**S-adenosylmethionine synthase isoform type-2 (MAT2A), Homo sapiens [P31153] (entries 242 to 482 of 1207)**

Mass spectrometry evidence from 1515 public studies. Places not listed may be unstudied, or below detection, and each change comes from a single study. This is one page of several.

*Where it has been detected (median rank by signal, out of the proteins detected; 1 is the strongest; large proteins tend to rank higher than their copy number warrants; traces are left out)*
frontal lobe: rank 420 of 3000 (1 study)
PC-3 cells: rank 590 of 5800 (10 studies, middle half 510 to 860)
lung endothelial cells: rank 720 of 8500 (1 study)
OPM-2 cells: rank 700 of 8100 (1 study)
exocrine pancreas: rank 590 of 5800 (2 studies, 400 to 780)
HEK293T cells: rank 530 of 4700 (50 studies, middle half 400 to 640)
BT-474 cells: rank 600 of 5800 (4 studies, 430 to 1600)
iPSC-derived endothelial cells: rank 640 of 6700 (1 study)
mature monocyte-derived dendritic cells (Homo sapiens with human herpesvirus 1): rank 480 of 3800 (1 study)
RPMI-8226 cells: rank 550 of 4900 (3 studies, 500 to 620)
KGN cells: rank 500 of 4100 (3 studies, 380 to 750)
lung microvascular endothelial cells: rank 530 of 4600 (1 study)
astrocytes (Homo sapiens with Human immunodeficiency virus 1 with Severe acute respiratory syndrome coronavirus 2): rank 590 of 5600 (1 study)
U251 cells: rank 580 of 5400 (3 studies, 320 to 700)
Hep3B2.1-7 cells: rank 640 of 6600 (1 study)
iPSC-derived neuronal cells: rank 700 of 7600 (1 study)
pluripotent stem cell-derived neurons: rank 510 of 4100 (1 study)
monocyte-derived mature dendritic cells (Homo sapiens with Human alphaherpesvirus 2): rank 500 of 3900 (1 study)
MOLM-13 cells: rank 560 of 4800 (4 studies, 240 to 760)
Capan-2 cells: rank 490 of 3700 (2 studies, 350 to 620)
A1847 cells: rank 530 of 4400 (1 study)
Huh7 cells (Homo sapiens with SARS coronavirus): rank 640 of 6500 (1 study)
MDA-MB-415 cells: rank 510 of 4000 (1 study)
MRC-5 cells (Homo sapiens with Simian adenovirus Y25 with Severe acute respiratory syndrome coronavirus 2): rank 620 of 5900 (1 study)
nasal epithelium ALI culture: rank 530 of 4300 (1 study)
IGROV1 cells: rank 580 of 5200 (1 study)
skin tumor: rank 650 of 6500 (1 study)
SCaBER cells: rank 590 of 5400 (1 study)
nasal mucosa: rank 510 of 4000 (1 study)
Panc-1 cells: rank 620 of 5900 (7 studies, 230 to 990)
DKFZ-BT40 cells: rank 610 of 5600 (1 study)
HEL92.1.7 cells: rank 620 of 5800 (1 study)
microglia: rank 690 of 7200 (1 study)
SK-N-BE(2)-C cells: rank 560 of 4700 (1 study)
A549 cells (Homo sapiens with Simian adenovirus Y25 with Severe acute respiratory syndrome coronavirus 2): rank 650 of 6400 (1 study)
trophectoderm stem cells: rank 450 of 3000 (1 study)
kidney endothelial cells: rank 750 of 8500 (1 study)
KBM-7 cells: rank 710 of 7500 (1 study)
brain microvascular endothelial cells: rank 570 of 4900 (5 studies, 340 to 660)
HMy2.C1R cells: rank 720 of 7700 (1 study)
NCI-H1975 cells: rank 610 of 5500 (2 studies, 490 to 720)
kidney tubular epithelial cells: rank 790 of 9200 (1 study)
A-498 cells: rank 710 of 7400 (1 study)
Caco-2 cells (Homo sapiens with Severe acute respiratory syndrome coronavirus 2): rank 590 of 5100 (4 studies, 540 to 680)
neurons: rank 630 of 5800 (1 study)
SK-N-BE(2) cells: rank 680 of 6600 (2 studies, 590 to 760)
PC-3 and PC-3M cells: rank 430 of 2600 (1 study)
LN-18 cells: rank 400 of 2300 (1 study)
monocyte-derived mature dendritic cells (Homo sapiens with Human alphaherpesvirus 1): rank 520 of 3900 (1 study)
SW48 cells: rank 490 of 3400 (1 study)
placenta barrier model: rank 700 of 7000 (1 study)
Ishikawa cells: rank 610 of 5400 (2 studies, 370 to 860)
SCC13 cells: rank 560 of 4400 (1 study)
22Rv1 cells: rank 600 of 5100 (9 studies, middle half 430 to 720)
C-28/I2 cells: rank 520 of 3800 (1 study)
PANC-1 and stellate cell co-culture: rank 400 of 2200 (1 study)
THP-1 cells: rank 570 of 4400 (19 studies, middle half 420 to 680)
OVSAHO cells: rank 600 of 5000 (1 study)
Huh7 cells: rank 720 of 7000 (12 studies, middle half 490 to 840)
MCF7 and T47D cells: rank 740 of 7400 (1 study)
endothelial colony forming cells: rank 780 of 8300 (1 study)
KYSE-270 cells: rank 780 of 8300 (1 study)
pancreatic neuroendocrine neoplasm: rank 720 of 7000 (1 study)
neural stem cell spheroids: rank 440 of 2600 (1 study)
GP2d cells: rank 680 of 6200 (1 study)
N/TERT keratinocytes: rank 590 of 4700 (1 study)
Ewing sarcoma xenograft tumors (Homo sapiens with Mus musculus): rank 640 of 5600 (1 study)
T cells: rank 530 of 3700 (7 studies, 190 to 1200)
SK-N-BE(2) cells (Homo sapiens with Human alphaherpesvirus 3): rank 650 of 5600 (1 study)
iPSC-derived cardiomyocyte differentiation culture: rank 570 of 4400 (1 study)
embryoid bodies: rank 740 of 7200 (1 study)
Burkitt lymphoma tumor: rank 610 of 4900 (1 study)
hTERT RPE-1 cells: rank 740 of 7100 (3 studies, 600 to 870)
U-87 MG cells: rank 760 of 7400 (3 studies, 620 to 1000)
A549-hACE2 cells (Homo sapiens with Severe acute respiratory syndrome coronavirus 2): rank 720 of 6700 (1 study)
HaCaT cells (Homo sapiens with Human alphaherpesvirus 1): rank 670 of 5800 (1 study)
SUIT-2 cells: rank 440 of 2500 (1 study)
SW480 and SW620 cells: rank 540 of 3700 (1 study)
keratinocytes: rank 560 of 4000 (5 studies, 350 to 840)
naive pluripotent stem cells: rank 580 of 4300 (1 study)
NIH:OVCAR-3 cells: rank 620 of 4900 (1 study)
urothelial cells (Homo sapiens with BK polyomavirus): rank 770 of 7500 (1 study)
colorectal cancer organoids: rank 700 of 6200 (3 studies, 510 to 890)
HLE-B3 cells: rank 610 of 4600 (1 study)
SW1990 cells: rank 750 of 7000 (1 study)
colorectal adenoma: rank 650 of 5200 (2 studies, 550 to 750)
DKFZ-BT66 cells: rank 680 of 5700 (1 study)
blood outgrowth endothelial cells: rank 820 of 8300 (1 study)
UPMD2 cells: rank 510 of 3200 (1 study)
urothelial tumor cells: rank 550 of 3700 (1 study)
imBMEP-A cells: rank 540 of 3500 (1 study)
cancer-associated fibroblasts: rank 740 of 6700 (2 studies, 640 to 840)
kidney tubulointerstitium: rank 750 of 6800 (1 study)
liver metastasis: rank 760 of 7000 (1 study)
THP-1 cells (Homo sapiens with Mycobacterium marinum): rank 500 of 3100 (1 study)
liver endothelial cells: rank 840 of 8400 (1 study)
epidermis of skin equivalent: rank 550 of 3700 (1 study)
glioblastoma stem cells: rank 530 of 3400 (1 study)
AGS cells: rank 660 of 5300 (3 studies, 590 to 700)
urothelial cells: rank 790 of 7500 (1 study)
frontal cortex: rank 580 of 3900 (4 studies, 480 to 1100)
A549-hACE2 cells: rank 760 of 6700 (1 study)
aortic smooth muscle cells: rank 670 of 5300 (1 study)
2102Ep cells: rank 530 of 3200 (1 study)
LPS141 cells: rank 760 of 6600 (1 study)
mesenchymal stem cells: rank 640 of 4800 (4 studies, 440 to 1400)
adrenal gland: rank 740 of 6300 (3 studies, 520 to 1400)
HSMM-C3 cells: rank 600 of 4100 (1 study)
A549 cells (Homo sapiens with Human adenovirus C serotype 5): rank 700 of 5600 (1 study)
pancreas: rank 560 of 3600 (6 studies, 430 to 730)
OCI-AML2 cells: rank 680 of 5200 (2 studies, 380 to 980)
substantia nigra: rank 660 of 4800 (3 studies, 570 to 950)
DAOY cells: rank 730 of 5900 (2 studies, 300 to 1200)
H441 cells: rank 830 of 7600 (3 studies, 440 to 1500)
hTERT-BJ-5ta fibroblasts: rank 460 of 2300 (1 study)
AML cells: rank 730 of 5800 (4 studies, 340 to 1600)
MDA-MB-231 cells: rank 630 of 4300 (38 studies, middle half 450 to 790)
astrocytes: rank 610 of 4000 (3 studies, 380 to 700)
kidney organoids: rank 600 of 3800 (2 studies, 580 to 620)
HK-2 cells (Homo sapiens with Severe acute respiratory syndrome coronavirus 2): rank 630 of 4300 (1 study)
dentate gyrus: rank 680 of 4900 (1 study)
SupT1 cells: rank 460 of 2300 (1 study)
SET-2 cells: rank 750 of 5900 (1 study)
KM12 cells: rank 720 of 5500 (2 studies, 510 to 930)
iPS cells: rank 600 of 3800 (4 studies, 310 to 710)
perirhinal cortex: rank 680 of 4900 (1 study)
cortical organoids: rank 680 of 4800 (5 studies, 510 to 1300)
myoblasts: rank 510 of 2700 (2 studies, 270 to 740)
bone marrow: rank 610 of 3800 (2 studies, 450 to 770)
mesangial cells: rank 810 of 6800 (1 study)
aortic endothelial cells: rank 770 of 6100 (2 studies, 600 to 940)
HCCLM3 cells: rank 750 of 5800 (1 study)
ovarian clear cell carcinoma cells: rank 770 of 6100 (1 study)
U937 cells: rank 720 of 5400 (6 studies, 290 to 1000)
SF188 cells: rank 520 of 2800 (1 study)
U2OS cells: rank 760 of 5900 (16 studies, middle half 560 to 940)
differentiated neurons: rank 560 of 3200 (1 study)
NCI-H292 cells: rank 450 of 2000 (1 study)
tumor-associated macrophages: rank 680 of 4700 (2 studies, 530 to 830)
bone marrow stromal stem cells: rank 600 of 3700 (1 study)
tumor: rank 790 of 6200 (1 study)
activated CD4+ T cells: rank 590 of 3400 (1 study)
iPSC-derived cortical neurons: rank 740 of 5500 (2 studies, 370 to 1100)
OE33 cells: rank 680 of 4600 (2 studies, 600 to 750)
glioblastoma tumor: rank 560 of 3100 (1 study)
umbilical vein endothelial cells: rank 640 of 4100 (6 studies, 380 to 710)
C-33 A cells: rank 370 of 1400 (1 study)
brain organoids (Homo sapiens with Oropouche virus): rank 730 of 5200 (1 study)
cardiac endothelial cells: rank 920 of 8400 (1 study)
brain: rank 690 of 4700 (5 studies, 440 to 770)
H1944 cells: rank 520 of 2700 (1 study)
pancreatic stellate cells: rank 530 of 2800 (2 studies, 340 to 720)
NCI-H1568 cells: rank 860 of 7200 (1 study)
BEAS-2B cells: rank 510 of 2500 (3 studies, 290 to 540)
pancreatic tumor: rank 890 of 7600 (3 studies, 760 to 1200)
KURAMOCHI cells: rank 720 of 5100 (1 study)
cerebral cortex: rank 750 of 5500 (5 studies, 700 to 990)
MFM223 and MDA-MB-231 cells: rank 850 of 6900 (1 study)
cerebral organoids: rank 750 of 5400 (9 studies, middle half 590 to 820)
ovarian tumor: rank 880 of 7300 (3 studies, 860 to 980)
HFF-1 cells: rank 700 of 4700 (4 studies, 480 to 780)
NALM-6 cells: rank 930 of 8100 (1 study)
CA1 region of hippocampus: rank 750 of 5300 (1 study)
ovarian carcinoma: rank 680 of 4400 (1 study)
premotor cortex: rank 630 of 3700 (1 study)
adipose tissue mast cells: rank 560 of 3000 (1 study)
limbal epithelial stem cells: rank 660 of 4100 (1 study)
articular chondrocytes: rank 880 of 7200 (1 study)
NBL-S cells: rank 650 of 3900 (1 study)
primary hepatocytes: rank 770 of 5400 (2 studies, 670 to 860)
NCI-H2030 cells: rank 790 of 5600 (2 studies, 610 to 960)
CD4+ CAR-T cells: rank 750 of 5100 (1 study)
dermal lymphatic endothelial cells: rank 720 of 4600 (1 study)
ACH-3P cells: rank 540 of 2600 (1 study)
HaCaT cells: rank 510 of 2300 (10 studies, middle half 390 to 680)
trophoblast stem cells: rank 770 of 5200 (2 studies, 660 to 870)
endothelial cells: rank 550 of 2700 (2 studies, 540 to 560)
RPE1 cells: rank 590 of 3000 (5 studies, 220 to 710)
HPAF-II cells: rank 660 of 3800 (2 studies, 640 to 690)
Expi293F cells: rank 630 of 3400 (1 study)
rectal cancer: rank 680 of 4000 (1 study)
brainstem: rank 680 of 4000 (1 study)
dental pulp stem cells: rank 720 of 4400 (1 study)
pancreatic islets: rank 740 of 4700 (3 studies, 430 to 1400)
THP-1 macrophages: rank 750 of 4800 (11 studies, middle half 590 to 1100)
skin mast cells: rank 590 of 2900 (1 study)
gingival epithelial cells: rank 370 of 1100 (1 study)
CD34+ bone marrow cells: rank 700 of 4100 (1 study)
MRC-5 cells: rank 650 of 3500 (3 studies, 550 to 800)
cultured adipocytes: rank 850 of 6000 (1 study)
intrahepatic cholangiocarcinoma cell lines: rank 570 of 2700 (1 study)
cartilage chondrocytes: rank 610 of 3100 (1 study)
fibroblasts: rank 840 of 5700 (6 studies, 460 to 1500)
midbrain organoids: rank 730 of 4400 (2 studies, 600 to 860)
kidney cortex: rank 620 of 3100 (3 studies, 470 to 920)
iPSC-derived podocytes: rank 640 of 3400 (1 study)
MDA-MB-436 cells: rank 450 of 1600 (1 study)
HFFF-TERT fibroblasts (Homo sapiens with human cytomegalovirus): rank 840 of 5800 (1 study)
bronchial epithelial cells (Homo sapiens with Severe acute respiratory syndrome-related coronavirus): rank 820 of 5400 (1 study)
OVCAR-8 cells: rank 720 of 4100 (2 studies, 410 to 1000)
D283 Med cells: rank 1100 of 9600 (1 study)
glioblastoma cells: rank 670 of 3600 (7 studies, 310 to 1300)
acute myeloid leukemia cells: rank 730 of 4300 (1 study)
RCC4 cells: rank 890 of 6300 (1 study)
ChiPS4 cells: rank 700 of 3900 (1 study)
pancreatic tumor epithelium: rank 630 of 3200 (1 study)
brainstem organoids: rank 620 of 3000 (1 study)
melanoma: rank 960 of 7300 (3 studies, 320 to 1600)
CD4+ T cells: rank 810 of 5200 (4 studies, 460 to 1800)
bronchial epithelial cells (Homo sapiens with Severe acute respiratory syndrome coronavirus 2): rank 820 of 5400 (1 study)
triple-negative breast cancer cells: rank 540 of 2300 (1 study)
HFFF2 cells (Homo sapiens with Human betaherpesvirus 5): rank 930 of 6800 (1 study)
SK-N-SH cells (Homo sapiens with West Nile virus): rank 640 of 3200 (1 study)
bone marrow leukemic blasts: rank 530 of 2200 (1 study)
iPSC-derived neural cells: rank 1000 of 8300 (1 study)
urothelial tumoroids: rank 700 of 3800 (1 study)
786-O cells: rank 350 of 920 (2 studies, 67 to 620)
osteoblasts: rank 960 of 7100 (1 study)
iPSC-derived neurons: rank 940 of 6800 (6 studies, 250 to 1500)
oral squamous cell carcinoma: rank 770 of 4600 (1 study)
OVCAR-3 cells: rank 980 of 7300 (3 studies, 430 to 1500)
olfactory neuroepithelial cells: rank 620 of 2900 (1 study)
MO3.13 cells: rank 490 of 1800 (4 studies, 250 to 880)
liver sinusoidal endothelial cells: rank 950 of 6800 (1 study)
Caki-2 cells: rank 350 of 910 (1 study)
fibroblasts (Homo sapiens with human cytomegalovirus): rank 940 of 6600 (1 study)
thymus: rank 640 of 3100 (1 study)
myotubes: rank 580 of 2500 (3 studies, 300 to 1300)
head and neck squamous cell carcinoma tumor: rank 1100 of 9200 (1 study)
H460 cells: rank 810 of 4800 (2 studies, 540 to 1100)
white matter: rank 600 of 2600 (5 studies, 110 to 830)
synovial fibroblasts: rank 910 of 6000 (1 study)
endometrium: rank 740 of 4000 (1 study)
LNCaP AI cells: rank 970 of 6700 (1 study)
colon goblet cells: rank 980 of 6800 (1 study)
internal thoracic artery endothelial cells: rank 650 of 3000 (1 study)
H4 cells: rank 850 of 5100 (1 study)
LGG275 astrocytoma cells: rank 870 of 5300 (1 study)
WM-266-4 cells: rank 590 of 2500 (1 study)
Huh7 xenograft tumor (Homo sapiens with Mus musculus): rank 790 of 4400 (1 study)
neuroepithelial stem cells: rank 680 of 3200 (1 study)